Cerebrospinal fluid proteome of 5xFAD versus wild-type female mice

Cerebrospinal fluid was collected by cisterna magna puncture from adult female 5xFAD mice and wild-type controls. 5xFAD mice express human APP and PSEN1 carrying five familial Alzheimer's disease mutations and accumulate amyloid plaques with strong glial activation. The 5xFAD animals had received a rat IgG2a isotype control antibody, while the wild-type animals received PBS.

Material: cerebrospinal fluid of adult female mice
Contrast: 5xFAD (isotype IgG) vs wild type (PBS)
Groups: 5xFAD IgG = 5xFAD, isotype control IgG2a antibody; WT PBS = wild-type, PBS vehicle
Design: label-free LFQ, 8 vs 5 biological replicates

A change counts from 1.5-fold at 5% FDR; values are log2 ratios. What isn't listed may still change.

Of 933 proteins tested, 17 were higher and none lower in “5xFAD IgG” than in “WT PBS”.

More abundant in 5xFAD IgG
Ctsz (Cathepsin Z)  +3.2, 8/8 agree
Lyz2 (Lysozyme C-2)  +3.2, 8/8 agree
Serpina3n (Serine protease inhibitor A3N)  +3.2, 8/8 agree
Lag3 (Lymphocyte activation gene 3 protein)  +3.1, 8/8 agree
Ly86 (Lymphocyte antigen 86)  +3.1, 8/8 agree
Man2b1 (Lysosomal alpha-mannosidase)  +3.1, 8/8 agree
Trem2 (Triggering receptor expressed on myeloid cells 2)  +3.0, 8/8 agree
Cd14 (Monocyte differentiation antigen CD14)  +2.8, 8/8 agree
Ctsb (Cathepsin B)  +2.8, 8/8 agree
Csf1r (Macrophage colony-stimulating factor 1 receptor)  +2.4, 8/8 agree
Ctsa (Lysosomal protective protein)  +2.3, 8/8 agree
Chi3l1 (Chitinase-3-like protein 1)  +2.3, 8/8 agree
C4b (Complement C4-B)  +2.2, 8/8 agree
Apoe (Apolipoprotein E)  +1.9, 8/8 agree
Plxdc2 (Plexin domain-containing protein 2)  +1.9, 8/8 agree
Clu (Clusterin)  +1.6, 8/8 agree
Ctsd (Cathepsin D)  +1.4, 8/8 agree

Almost every change is a rise, and the rising proteins are largely those of disease-associated microglia and their lysosomes: Trem2, Csf1r, Cd14, Ly86, Lag3, lysozyme and cathepsins Z, B, A and D. Proteins of reactive astrocytes and amyloid-associated responses also increase, including Serpina3n, Chi3l1, Apoe, clusterin and complement C4b. This pattern fits glial activation around plaques being reflected in the fluid that bathes the brain.